Os05g0103600 – Ankyrin protein in Oryza sativa

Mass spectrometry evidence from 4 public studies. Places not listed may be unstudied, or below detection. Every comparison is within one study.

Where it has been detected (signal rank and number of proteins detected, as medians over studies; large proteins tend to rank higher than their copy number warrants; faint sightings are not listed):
• cultured cells  no. 710 of 1900 (1 study)
• seed  no. 1900 of 6000 (1 study)
• seedling  no. 2100 of 4200 (1 study)
• leaf  no. 4100 of 7700 (2 studies, 3200 to 5000)

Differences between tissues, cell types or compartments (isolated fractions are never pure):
• seed vs leaf — Oryza sativa — 2x higher (n=3)